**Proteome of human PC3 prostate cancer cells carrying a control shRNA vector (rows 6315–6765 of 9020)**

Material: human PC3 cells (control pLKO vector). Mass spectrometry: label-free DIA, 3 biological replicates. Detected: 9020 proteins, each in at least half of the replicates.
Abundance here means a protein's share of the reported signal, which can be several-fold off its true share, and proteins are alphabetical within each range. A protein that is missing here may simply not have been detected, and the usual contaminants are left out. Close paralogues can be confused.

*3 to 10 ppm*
gene	name
ABCA7	Phospholipid-transporting ATPase ABCA7
ABCB8	Mitochondrial potassium channel ATP-binding subunit
ABCG1	ATP-binding cassette sub-family G member 1
ACSS1	Acetyl-coenzyme A synthetase 2-like, mitochondrial
ACTR6	Actin-related protein 6
ADAM19	Disintegrin and metalloproteinase domain-containing protein 19
ADAMTS1	A disintegrin and metalloproteinase with thrombospondin motifs 1
AHCYL2	Adenosylhomocysteinase 3
AIRIM	AFG2-interacting ribosome maturation factor
AMOTL1	Angiomotin-like protein 1
ANKIB1	Ankyrin repeat and IBR domain-containing protein 1
ANKRD10	Ankyrin repeat domain-containing protein 10
ANKRD52	Serine/threonine-protein phosphatase 6 regulatory ankyrin repeat subunit C
AP1M2	AP-1 complex subunit mu-2
AP4B1	AP-4 complex subunit beta-1
APBA3	Amyloid-beta A4 precursor protein-binding family A member 3
APOBEC3G	DNA dC->dU-editing enzyme APOBEC-3G
APTX	Aprataxin
ARHGAP21	Rho GTPase-activating protein 21
ARHGAP39	Rho GTPase-activating protein 39
ARHGEF6	Rho guanine nucleotide exchange factor 6
ARMC5	Armadillo repeat-containing protein 5
ARNT	Aryl hydrocarbon receptor nuclear translocator
ASAP3	Arf-GAP with SH3 domain, ANK repeat and PH domain-containing protein 3
ASB3	Ankyrin repeat and SOCS box protein 3
ATG4C	Cysteine protease ATG4C
ATP11A	Phospholipid-transporting ATPase IH
ATP1A3	Sodium/potassium-transporting ATPase subunit alpha-3
ATP7A	Copper-transporting ATPase 1
BAK1	Bcl-2 homologous antagonist/killer
BAP1	Ubiquitin carboxyl-terminal hydrolase BAP1
BBS7	BBSome complex member BBS7
BCL2L12	Bcl-2-like protein 12
BCL9	B-cell CLL/lymphoma 9 protein
BCL9L	B-cell CLL/lymphoma 9-like protein
BCLAF3	BCLAF1 and THRAP3 family member 3
BEND3	BEN domain-containing protein 3
BIRC5	Baculoviral IAP repeat-containing protein 5
BLTP1	Bridge-like lipid transfer protein family member 1
BLTP3B	Bridge-like lipid transfer protein family member 3B
BMAL2	Basic helix-loop-helix ARNT-like protein 2
BNIP3L	BCL2/adenovirus E1B 19 kDa protein-interacting protein 3-like
BOLA1	BolA-like protein 1
BRD1	Bromodomain-containing protein 1
BRI3BP	BRI3-binding protein
BRMS1L	Breast cancer metastasis-suppressor 1-like protein
BRSK2	Serine/threonine-protein kinase BRSK2
C7orf25	UPF0415 protein C7orf25
CAAP1	Caspase activity and apoptosis inhibitor 1
CAB39L	Calcium-binding protein 39-like
CABIN1	Calcineurin-binding protein cabin-1
CAMK1D	Calcium/calmodulin-dependent protein kinase type 1D
CAMKK2	Calcium/calmodulin-dependent protein kinase kinase 2
CASC3	Protein CASC3
CBS	Cystathionine beta-synthase
CCDC85C	Coiled-coil domain-containing protein 85C
CDIN1	CDAN1-interacting nuclease 1
CDK17	Cyclin-dependent kinase 17
CDK18	Cyclin-dependent kinase 18
CDK5RAP2	CDK5 regulatory subunit-associated protein 2
CENPF	Centromere protein F
CENPH	Centromere protein H
CENPI	Centromere protein I
CENPK	Centromere protein K
CENPO	Centromere protein O
CENPS	Centromere protein S
CEP250	Centrosome-associated protein CEP250
CEP85	Centrosomal protein of 85 kDa
CHD9	Chromodomain-helicase-DNA-binding protein 9
CHRM3	Muscarinic acetylcholine receptor M3
CHST14	Carbohydrate sulfotransferase 14
CHSY1	Chondroitin sulfate synthase 1
CIR1	Corepressor interacting with RBPJ 1
CLASRP	CLK4-associating serine/arginine rich protein
CLK1	Dual specificity protein kinase CLK1
CLK4	Dual specificity protein kinase CLK4
CMC1	COX assembly mitochondrial protein homolog
COL22A1	Collagen alpha-1(XXII) chain
COL4A5	Collagen alpha-5(IV) chain
COPRS	Coordinator of PRMT5 and differentiation stimulator
COQ7	NADPH-dependent 3-demethoxyubiquinone 3-hydroxylase, mitochondrial
CPT1C	Palmitoyl thioesterase CPT1C
CPTP	Ceramide-1-phosphate transfer protein
CRADD	Death domain-containing protein CRADD
CRIPT	Cysteine-rich PDZ-binding protein
CXXC1	CXXC-type zinc finger protein 1
CYB561	Transmembrane ascorbate-dependent reductase CYB561
CYB5R4	Cytochrome b5 reductase 4
CYP1B1	Cytochrome P450 1B1
CYP2U1	Cytochrome P450 2U1
CYREN	Cell cycle regulator of non-homologous end joining
DALRD3	DALR anticodon-binding domain-containing protein 3
DCAF10	DDB1- and CUL4-associated factor 10
DENND1B	DENN domain-containing protein 1B
DENND4B	DENN domain-containing protein 4B
DENND5B	DENN domain-containing protein 5B
DHX32	Putative pre-mRNA-splicing factor ATP-dependent RNA helicase DHX32
DIAPH3	Protein diaphanous homolog 3
DNAH6	Dynein axonemal heavy chain 6
DNAJB14	DnaJ homolog subfamily B member 14
DNAJC21	DnaJ homolog subfamily C member 21
DROSHA	Ribonuclease 3
DSTYK	Dual serine/threonine and tyrosine protein kinase
DYNC2H1	Cytoplasmic dynein 2 heavy chain 1
E2F4	Transcription factor E2F4
EDEM1	ER degradation-enhancing alpha-mannosidase-like protein 1
EDRF1	Erythroid differentiation-related factor 1
EIF2AK3	Eukaryotic translation initiation factor 2-alpha kinase 3
ELAPOR2	Endosome/lysosome-associated apoptosis and autophagy regulator family member 2
ELF1	ETS-related transcription factor Elf-1
ELL2	RNA polymerase II elongation factor ELL2
EMSY	BRCA2-interacting transcriptional repressor EMSY
ENTPD5	Nucleoside diphosphate phosphatase ENTPD5
ESCO1	N-acetyltransferase ESCO1
ETS2	Protein C-ets-2
EVI5	Ecotropic viral integration site 5 protein homolog
FAM20B	Glycosaminoglycan xylosylkinase
FAM234A	Protein FAM234A
FAR2	Fatty acyl-CoA reductase 2
FBLN1	Fibulin-1
FBXL12	F-box/LRR-repeat protein 12
FBXO11	F-box only protein 11
FBXO33	F-box only protein 33
FBXO9	F-box only protein 9
FCHSD2	F-BAR and double SH3 domains protein 2
FGFR1OP2	FGFR1 oncogene partner 2
FHIT	Bis(5'-adenosyl)-triphosphatase
FKBP7	Peptidyl-prolyl cis-trans isomerase FKBP7
FLCN	Folliculin
FLT1	Vascular endothelial growth factor receptor 1
FRMD8	FERM domain-containing protein 8
FSAF1	40S small subunit processome assembly factor 1
GAB1	GRB2-associated-binding protein 1
GABARAP	Gamma-aminobutyric acid receptor-associated protein
GALNT4	Polypeptide N-acetylgalactosaminyltransferase 4
GALT	Galactose-1-phosphate uridylyltransferase
GEMIN7	Gem-associated protein 7
GFOD2	Glucose-fructose oxidoreductase domain-containing protein 2
GGNBP2	Gametogenetin-binding protein 2
GMEB1	Glucocorticoid modulatory element-binding protein 1
GMPR	GMP reductase 1
GOSR1	Golgi SNAP receptor complex member 1
GPBP1L1	Vasculin-like protein 1
GPC6	Glypican-6
GPR39	G-protein coupled receptor 39
GSTA4	Glutathione S-transferase A4
GTF2A2	Transcription initiation factor IIA subunit 2
GTF2H3	General transcription factor IIH subunit 3
GTSE1	G2 and S phase-expressed protein 1
GUCY1A1	Guanylate cyclase soluble subunit alpha-1
HDAC4	Histone deacetylase 4
HDAC7	Histone deacetylase 7
HIGD1A	HIG1 domain family member 1A, mitochondrial
HLA-DQB1	HLA class II histocompatibility antigen, DQ beta 1 chain
HMGN3	High mobility group nucleosome-binding domain-containing protein 3
HNMT	Histamine N-methyltransferase
HOOK1	Protein Hook homolog 1
IFI16	Gamma-interferon-inducible protein 16
IFRD1	Interferon-related developmental regulator 1
IFT52	Intraflagellar transport protein 52 homolog
IFT80	Intraflagellar transport protein 80 homolog
IGFBP6	Insulin-like growth factor-binding protein 6
IL13RA1	Interleukin-13 receptor subunit alpha-1
INAVA	Innate immunity activator protein
ING4	Inhibitor of growth protein 4
IQSEC2	IQ motif and SEC7 domain-containing protein 2
IRF9	Interferon regulatory factor 9
IRS1	Insulin receptor substrate 1
ITPKC	Inositol-trisphosphate 3-kinase C
JMJD4	2-oxoglutarate and iron-dependent oxygenase JMJD4
JPH1	Junctophilin-1
KANSL2	KAT8 regulatory NSL complex subunit 2
KAT8	Histone acetyltransferase KAT8
KATNBL1	KATNB1-like protein 1
KDM5A	Lysine-specific demethylase 5A
KDR	Vascular endothelial growth factor receptor 2
KLHL11	Kelch-like protein 11
KLHL22	Kelch-like protein 22
KLHL26	Kelch-like protein 26
KPNA5	Importin subunit alpha-6
KYNU	Kynureninase
LDAF1	Lipid droplet assembly factor 1
LDB1	LIM domain-binding protein 1
LIG4	DNA ligase 4
LIMK1	LIM domain kinase 1
LIMK2	LIM domain kinase 2
LMBRD2	G-protein coupled receptor-associated protein LMBRD2
LONP2	Lon protease homolog 2, peroxisomal
LRCH4	Leucine-rich repeat and calponin homology domain-containing protein 4
LRFN4	Leucine-rich repeat and fibronectin type-III domain-containing protein 4
LRP12	Low-density lipoprotein receptor-related protein 12
LRRC38	Leucine-rich repeat-containing protein 38
LTO1	Protein LTO1 homolog
LYSMD3	LysM and putative peptidoglycan-binding domain-containing protein 3
LZTS2	Leucine zipper putative tumor suppressor 2
MACROD2	ADP-ribose glycohydrolase MACROD2
MAD2L1BP	MAD2L1-binding protein
MAD2L2	Mitotic spindle assembly checkpoint protein MAD2B
MAF1	Repressor of RNA polymerase III transcription MAF1 homolog
MANEA	Glycoprotein endo-alpha-1,2-mannosidase
MANEAL	Glycoprotein endo-alpha-1,2-mannosidase-like protein
MAP3K11	Mitogen-activated protein kinase kinase kinase 11
MAPK11	Mitogen-activated protein kinase 11
MAST2	Microtubule-associated serine/threonine-protein kinase 2
MB	Myoglobin
MCTP1	Multiple C2 and transmembrane domain-containing protein 1
MCTP2	Multiple C2 and transmembrane domain-containing protein 2
MED26	Mediator of RNA polymerase II transcription subunit 26
MEX3A	RNA-binding protein MEX3A
MGAT4B	Alpha-1,3-mannosyl-glycoprotein 4-beta-N-acetylglucosaminyltransferase B
MICALL1	MICAL-like protein 1
MICALL2	MICAL-like protein 2
MIGA1	Mitoguardin 1
MKNK1	MAP kinase-interacting serine/threonine-protein kinase 1
MNDA	Myeloid cell nuclear differentiation antigen
MOCOS	Molybdenum cofactor sulfurase
MON1A	Vacuolar fusion protein MON1 homolog A
MPP2	MAGUK p55 subfamily member 2
MRM1	rRNA methyltransferase 1, mitochondrial
MRS2	Magnesium transporter MRS2 homolog, mitochondrial
MRTFB	Myocardin-related transcription factor B
MTF2	Metal-response element-binding transcription factor 2
MTHFSD	Methenyltetrahydrofolate synthase domain-containing protein
MTIF3	Translation initiation factor IF-3, mitochondrial
MTMR3	Phosphatidylinositol-3,5-bisphosphate 3-phosphatase MTMR3
MTR	Methionine synthase
MTRR	Methionine synthase reductase
MYO10	Unconventional myosin-X
MYO9A	Unconventional myosin-IXa
NBR1	Next to BRCA1 gene 1 protein
NCK2	Cytoplasmic protein NCK2
NCOA2	Nuclear receptor coactivator 2
NEK4	Serine/threonine-protein kinase Nek4
NEMP1	Nuclear envelope integral membrane protein 1
NFKBIA	NF-kappa-B inhibitor alpha
NHLRC3	NHL repeat-containing protein 3
NHS	Actin remodeling regulator NHS
NOL4L	Nucleolar protein 4-like
NOS1	Nitric oxide synthase 1
NSD2	Histone-lysine N-methyltransferase NSD2
NSUN6	tRNA (cytosine(72)-C(5))-methyltransferase NSUN6
NUCKS1	Nuclear ubiquitous casein and cyclin-dependent kinase substrate 1
NUDT15	Nucleotide triphosphate diphosphatase NUDT15
NUDT18	8-oxo-dGDP phosphatase NUDT18
NUF2	Kinetochore protein Nuf2
NUS1	Dehydrodolichyl diphosphate synthase complex subunit NUS1
OAF	Out at first protein homolog
OBI1	ORC ubiquitin ligase 1
ONECUT3	One cut domain family member 3
OSBPL5	Oxysterol-binding protein-related protein 5
P3H2	Prolyl 3-hydroxylase 2
PABIR1	PPP2R1A-PPP2R2A-interacting phosphatase regulator 1
PACSIN1	Protein kinase C and casein kinase substrate in neurons protein 1
PAPOLG	Poly(A) polymerase gamma
PARP12	Protein mono-ADP-ribosyltransferase PARP12
PAXIP1	PAX-interacting protein 1
PCBP4	Poly(rC)-binding protein 4
PDE10A	cAMP and cAMP-inhibited cGMP 3',5'-cyclic phosphodiesterase 10A
PEAK1	Inactive tyrosine-protein kinase PEAK1
PEX13	Peroxisomal membrane protein PEX13
PFKFB3	6-phosphofructo-2-kinase/fructose-2,6-bisphosphatase 3
PHF2	Lysine-specific demethylase PHF2
PHLDA2	Pleckstrin homology-like domain family A member 2
PHLDB3	Pleckstrin homology-like domain family B member 3
PICK1	PRKCA-binding protein
PIGA	Phosphatidylinositol N-acetylglucosaminyltransferase subunit A
PIGH	Phosphatidylinositol N-acetylglucosaminyltransferase subunit H
PIGN	GPI ethanolamine phosphate transferase 1
PIK3C2B	Phosphatidylinositol 4-phosphate 3-kinase C2 domain-containing subunit beta
PJA1	E3 ubiquitin-protein ligase Praja-1
PKIA	cAMP-dependent protein kinase inhibitor alpha
PKIG	cAMP-dependent protein kinase inhibitor gamma
PLCG2	1-phosphatidylinositol 4,5-bisphosphate phosphodiesterase gamma-2
PLK1	Serine/threonine-protein kinase PLK1
PLXNB1	Plexin-B1
PNISR	Arginine/serine-rich protein PNISR
PNMA1	Paraneoplastic antigen Ma1
POLE	DNA polymerase epsilon catalytic subunit A
POP5	Ribonuclease P/MRP protein subunit POP5
PPP1R35	Protein phosphatase 1 regulatory subunit 35
PPP1R3G	Protein phosphatase 1 regulatory subunit 3G
PRAME	Melanoma antigen preferentially expressed in tumors
PRDM10	PR domain zinc finger protein 10
PREX1	Phosphatidylinositol 3,4,5-trisphosphate-dependent Rac exchanger 1 protein
PRKCE	Protein kinase C epsilon type
PRKRIP1	PRKR-interacting protein 1
PRMT7	Protein arginine N-methyltransferase 7
PRPF18	Pre-mRNA-splicing factor 18
PRPF40B	Pre-mRNA-processing factor 40 homolog B
PRR11	Proline-rich protein 11
PRR14	Proline-rich protein 14
PRRC2B	Protein PRRC2B
PRTFDC1	Phosphoribosyltransferase domain-containing protein 1
PSME3IP1	PSME3-interacting protein
PTBP2	Polypyrimidine tract-binding protein 2
PTPN3	Tyrosine-protein phosphatase non-receptor type 3
PWWP2A	PWWP domain-containing protein 2A
PYROXD1	Pyridine nucleotide-disulfide oxidoreductase domain-containing protein 1
RAB28	Ras-related protein Rab-28
RAB3IL1	Guanine nucleotide exchange factor for Rab-3A
RAB3IP	Rab-3A-interacting protein
RAB6B	Ras-related protein Rab-6B
RAD54B	DNA repair and recombination protein RAD54B
RAI1	Retinoic acid-induced protein 1
RAP2A	Ras-related protein Rap-2a
RAVER2	Ribonucleoprotein PTB-binding 2
RBMXL1	RNA binding motif protein, X-linked-like-1
REL	Proto-oncogene c-Rel
RELB	Transcription factor RelB
RFFL	E3 ubiquitin-protein ligase rififylin
RFXANK	DNA-binding protein RFXANK
RGP1	RAB6A-GEF complex partner protein 2
RHBDD1	Rhomboid-related protein 4
RHOD	Rho-related GTP-binding protein RhoD
RNASEH1	Ribonuclease H1
RNF11	RING finger protein 11
RNF170	E3 ubiquitin-protein ligase RNF170
ROBO1	Roundabout homolog 1
ROGDI	Protein rogdi homolog
RPP25	Ribonuclease P protein subunit p25
RREB1	Ras-responsive element-binding protein 1
RSPRY1	RING finger and SPRY domain-containing protein 1
RUBCN	Run domain Beclin-1-interacting and cysteine-rich domain-containing protein
SAC3D1	SAC3 domain-containing protein 1
SAMTOR	S-adenosylmethionine sensor upstream of mTORC1
SCAPER	S phase cyclin A-associated protein in the endoplasmic reticulum
SCD5	Stearoyl-CoA desaturase 5
SEC14L1	SEC14-like protein 1
SELENOH	Selenoprotein H
SENP7	Sentrin-specific protease 7
SERAC1	Protein SERAC1
SERPINE2	Glia-derived nexin
SESN1	Sestrin-1
SETD1A	Histone-lysine N-methyltransferase SETD1A
SETD2	Histone-lysine N-methyltransferase SETD2
SFI1	Protein SFI1 homolog
SGF29	SAGA-associated factor 29
SGK3	Serine/threonine-protein kinase Sgk3
SGMS1	Phosphatidylcholine:ceramide cholinephosphotransferase 1
SGSH	N-sulphoglucosamine sulphohydrolase
SH3BP5L	SH3 domain-binding protein 5-like
SHB	SH2 domain-containing adapter protein B
SHCBP1	SHC SH2 domain-binding protein 1
SHISA2	Protein shisa-2 homolog
SIKE1	Suppressor of IKBKE 1
SLAIN1	SLAIN motif-containing protein 1
SLC10A7	Sodium/bile acid cotransporter 7
SLC1A1	Excitatory amino acid transporter 3
SLC20A2	Sodium-dependent phosphate transporter 2
SLC25A51	Mitochondrial nicotinamide adenine dinucleotide transporter SLC25A51
SLC26A11	Sodium-independent sulfate anion transporter
SLC2A10	Solute carrier family 2, facilitated glucose transporter member 10
SLC30A5	Proton-coupled zinc antiporter SLC30A5
SLC35B3	Adenosine 3'-phospho 5'-phosphosulfate transporter 2
SLC49A4	Solute carrier family 49 member 4
SLC50A1	Sugar transporter SWEET1
SLC9A1	Sodium/hydrogen exchanger 1
SLU7	Pre-mRNA-splicing factor SLU7
SMC6	Structural maintenance of chromosomes protein 6
SMG5	Nonsense-mediated mRNA decay factor SMG5
SMG6	Telomerase-binding protein EST1A
SMIM11	Small integral membrane protein 11
SNAPC1	snRNA-activating protein complex subunit 1
SNX29	Sorting nexin-29
SOD3	Extracellular superoxide dismutase [Cu-Zn]
SOS2	Son of sevenless homolog 2
SPC25	Kinetochore protein Spc25
SPG7	Mitochondrial inner membrane m-AAA protease component paraplegin
SPINDOC	Spindlin interactor and repressor of chromatin-binding protein
SPOCK1	Testican-1
SS18	Protein SSXT
ST14	Suppressor of tumorigenicity 14 protein
ST3GAL6	Type 2 lactosamine alpha-2,3-sialyltransferase
STARD3	StAR-related lipid transfer protein 3
STARD7	StAR-related lipid transfer protein 7, mitochondrial
STEAP3	Metalloreductase STEAP3
STK16	Serine/threonine-protein kinase 16
STN1	CST complex subunit STN1
STON1	Stonin-1
SUDS3	Sin3 histone deacetylase corepressor complex component SDS3
SUN2	SUN domain-containing protein 2
SUPT3H	Transcription initiation protein SPT3 homolog
TADA1	Transcriptional adapter 1
TADA3	Transcriptional adapter 3
TANK	TRAF family member-associated NF-kappa-B activator
TASOR2	Protein TASOR 2
TBC1D1	TBC1 domain family member 1
TBC1D20	TBC1 domain family member 20
TBC1D7	TBC1 domain family member 7
TCEA2	Transcription elongation factor A protein 2
TCEA3	Transcription elongation factor A protein 3
TCEAL1	Transcription elongation factor A protein-like 1
TCF12	Transcription factor 12
TENM4	Teneurin-4
TFAP2A	Transcription factor AP-2-alpha
TFDP1	Transcription factor Dp-1
TFF2	Trefoil factor 2
TGFBRAP1	Transforming growth factor-beta receptor-associated protein 1
TGIF1	Homeobox protein TGIF1
THAP11	THAP domain-containing protein 11
TLR3	Toll-like receptor 3
TMCO4	Transmembrane and coiled-coil domain-containing protein 4
TMEM201	Transmembrane protein 201
TMEM259	Membralin
TMEM94	Transmembrane protein 94
TNFRSF1A	Tumor necrosis factor receptor superfamily member 1A
TOP3A	DNA topoisomerase 3-alpha
TOR4A	Torsin-4A
TRIB1	Tribbles homolog 1
TRIM39	E3 ubiquitin-protein ligase TRIM39
TSPAN5	Tetraspanin-5
TSPAN9	Tetraspanin-9
TTC21B	Tetratricopeptide repeat protein 21B
TTC3	E3 ubiquitin-protein ligase TTC3
TTC5	Tetratricopeptide repeat protein 5
TTF1	Transcription termination factor 1
TTF2	Transcription termination factor 2
TULP3	Tubby-related protein 3
TWNK	Twinkle mtDNA helicase
UIMC1	BRCA1-A complex subunit RAP80
UST	Uronyl 2-sulfotransferase
VLDLR	Very low-density lipoprotein receptor
VPS54	Vacuolar protein sorting-associated protein 54
WASH3P/WASH2P	Putative WAS protein family homolog 3
WDR19	WD repeat-containing protein 19
WDR37	WD repeat-containing protein 37
WDR73	Integrator complex assembly factor WDR73
WDR83	WD repeat domain-containing protein 83
WDSUB1	WD repeat, SAM and U-box domain-containing protein 1
WIPF1	WAS/WASL-interacting protein family member 1
WIPF3	WAS/WASL-interacting protein family member 3
WWP1	NEDD4-like E3 ubiquitin-protein ligase WWP1
YAF2	YY1-associated factor 2
YIF1B	Protein YIF1B
ZBTB1	Zinc finger and BTB domain-containing protein 1
ZBTB11	Zinc finger and BTB domain-containing protein 11
ZBTB33	Transcriptional regulator Kaiso
ZBTB43	Zinc finger and BTB domain-containing protein 43
ZCCHC4	rRNA N(6)-adenosine-methyltransferase ZCCHC4
ZDHHC17	Palmitoyltransferase ZDHHC17
ZDHHC18	Palmitoyltransferase ZDHHC18
ZER1	Protein zer-1 homolog
ZFAND5	AN1-type zinc finger protein 5
ZFHX4	Zinc finger homeobox protein 4
ZNF143	Zinc finger protein 143
ZNF316	Zinc finger protein 316
ZNF563	Zinc finger protein 563
ZNF699	Zinc finger protein 699
ZNF830	Zinc finger protein 830
ZNHIT6	Box C/D snoRNA protein 1
ZYG11B	Protein zyg-11 homolog B